NUP192 (Nucleoporin NUP192), Saccharomyces cerevisiae [P47054]

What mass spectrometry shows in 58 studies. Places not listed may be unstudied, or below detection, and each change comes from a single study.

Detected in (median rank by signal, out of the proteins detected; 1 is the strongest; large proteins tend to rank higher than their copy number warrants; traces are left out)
• meiotic cells: no. 970 of 2600 (1 study)
• cultured cells: no. 1400 of 3600 (48 studies, middle half 920 to 1700)

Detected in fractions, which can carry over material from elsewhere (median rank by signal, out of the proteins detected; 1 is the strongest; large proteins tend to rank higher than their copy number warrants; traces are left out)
• cultured cells, ribosomes: no. 170 of 1900 (1 study)
• cultured cells, chromatin: no. 420 of 4300 (2 studies, 170 to 670)
• cultured cells, ER membranes, Elo3 immunoisolation: no. 340 of 2100 (1 study)
• cultured cells, ER membranes, Rtn1 immunoisolation: no. 380 of 2300 (1 study)
• cultured cells, pellet fraction (high molecular weight complexes): no. 240 of 830 (1 study)
• cultured cells, vacuoles: no. 290 of 1200 (2 studies, 290 to 300)
• cultured cells, 6,000 g pellet: no. 570 of 4000 (1 study)
• cultured cells, insoluble fraction: no. 560 of 3200 (2 studies, 430 to 700)
• cultured cells, crude membranes: no. 610 of 3500 (1 study)
• cultured cells, carbonate-washed membranes: no. 570 of 2900 (1 study)
• cultured cells, nucleus: no. 740 of 3400 (1 study)
• cultured cells, vacuolar membrane: no. 670 of 2600 (1 study)
• cultured cells, 3,000 g pellet: no. 1100 of 3900 (1 study)

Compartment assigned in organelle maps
• nuclear envelope: yeast cells

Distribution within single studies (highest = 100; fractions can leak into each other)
• fractions of cultured cells: 6,000 g pellet 100, 3,000 g pellet 50, 1,000 g pellet 29, 12,000 g pellet 22, down to 78,000 g pellet 1

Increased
• 2 h recovery vs YPE growth, wild type — Saccharomyces cerevisiae cells — 1.5x (n=3)

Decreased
• Zeocin vs untreated, in wild-type cells — chromatin fraction of alpha-factor G1-arrested Saccharomyces cerevisiae cells — 1.6x (n=3)
• desiccated and rehydrated soluble fraction vs total lysate — clarified lysate of Saccharomyces cerevisiae BY4742 cells from log-phase culture — 2x (n=3)

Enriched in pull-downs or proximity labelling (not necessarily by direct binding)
• Mcm4-GFP pull-down vs untagged control, both untreated — GFP-trap pull-downs from Saccharomyces cerevisiae W303 cells — 13x (n=4)
• Mcm4-GFP pull-down vs untagged control, both with MMS — GFP-trap pull-downs from Saccharomyces cerevisiae W303 cells — 7x (n=3)

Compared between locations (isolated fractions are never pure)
• pellet vs supernatant fraction, unstressed — high-speed sedimentation fractions of cross-linked lysate of Saccharomyces cerevisiae cells expressing Myc-tagged Tpk3 — 14x higher (n=3)
• Elo3-isolated ER membranes vs whole cell lysate — Saccharomyces cerevisiae cells expressing Elo3 bait grown in SCD complete medium — 2.7x higher (n=3)
• Rtn1-isolated ER membranes vs whole cell lysate — Saccharomyces cerevisiae cells expressing Rtn1 bait grown in SCD complete medium — 2.3x higher (n=3)

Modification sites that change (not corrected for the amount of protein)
• S379 phosphorylation (P47054): rim15 deletion vs wild type, both treated with rapamycin for 1 h — Saccharomyces cerevisiae cells grown in synthetic dextrose complete medium — 2.7x higher (n=3)